**Plasmodium falciparum PF3D7_1006900, PPPDE peptidase, putative [Q8IJX2]**

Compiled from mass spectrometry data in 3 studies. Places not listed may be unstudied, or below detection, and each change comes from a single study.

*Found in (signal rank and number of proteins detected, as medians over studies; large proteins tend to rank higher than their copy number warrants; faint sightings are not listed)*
asexual blood stage (Plasmodium falciparum with Homo sapiens)  #1700 of 5900 (1 study)
cultured cells  #1800 of 3800 (2 studies, 1600 to 2000)
gametocytes  #2800 of 4300 (1 study)